Uncharacterized protein (PF3D7_0722700) in Plasmodium falciparum

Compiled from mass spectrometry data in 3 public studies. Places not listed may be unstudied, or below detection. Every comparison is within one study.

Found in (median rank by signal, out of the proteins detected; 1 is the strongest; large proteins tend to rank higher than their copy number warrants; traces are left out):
cultured cells	no. 980 of 3800 (2 studies, 340 to 1600)
gametocytes	no. 2200 of 4300 (1 study)

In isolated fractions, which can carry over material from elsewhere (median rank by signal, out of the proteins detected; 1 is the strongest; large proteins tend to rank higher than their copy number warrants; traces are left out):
gametocytes, 35-45% sucrose fraction	no. 42 of 1700 (1 study)
gametocytes, 45-60% sucrose fraction	no. 57 of 1700 (1 study)
gametocytes, 25-35% sucrose fraction	no. 320 of 1600 (1 study)